# Phosphatidylserine decarboxylase proenzyme 2 (PSD2), Neurospora crassa

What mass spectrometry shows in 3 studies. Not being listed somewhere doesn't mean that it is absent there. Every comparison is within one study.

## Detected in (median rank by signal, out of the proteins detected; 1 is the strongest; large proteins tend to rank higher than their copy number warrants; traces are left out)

conidia  rank 480 of 3600 (1 study)
mycelium  rank 620 of 3600 (1 study)
cultured cells  rank 1200 of 3200 (2 studies, 1100 to 1400)